**Uncharacterized protein (DL4070W) in Arabidopsis thaliana [F4JKZ9]**

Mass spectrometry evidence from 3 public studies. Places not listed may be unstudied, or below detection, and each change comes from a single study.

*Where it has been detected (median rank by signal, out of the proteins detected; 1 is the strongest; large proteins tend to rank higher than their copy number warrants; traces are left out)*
- seed	no. 2600 of 7800 (1 study)
- whole plant	no. 4900 of 10000 (1 study)

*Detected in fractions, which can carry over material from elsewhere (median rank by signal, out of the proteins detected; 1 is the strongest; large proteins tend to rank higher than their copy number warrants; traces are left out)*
- cell suspension culture, soluble fraction	no. 1700 of 6000 (1 study)